Pseudomonas putida dsbA (Thiol:disulfide interchange protein)

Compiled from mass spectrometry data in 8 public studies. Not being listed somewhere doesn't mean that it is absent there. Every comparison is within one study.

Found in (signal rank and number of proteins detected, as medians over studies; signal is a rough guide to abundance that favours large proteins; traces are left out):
• cultured cells | rank 560 of 2100 (8 studies, middle half 520 to 640)

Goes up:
• CRISPRi PP_0368+PP_0812+PP_0814 vs control strain [Pseudomonas putida KT2440 CRISPRi strains engineered for isoprenol production]: 1.5× (n=3)

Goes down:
• p-coumarate added to D-alanine and L-malate vs D-alanine and L-malate alone [engineered Pseudomonas putida KT2440 strain grown in M9 minimal medium]: 1.9× (n=3)
• 50 uM PQQ vs DMSO, start-phase culture [Pseudomonas putida KT2440 cells]: 1.8× (n=4)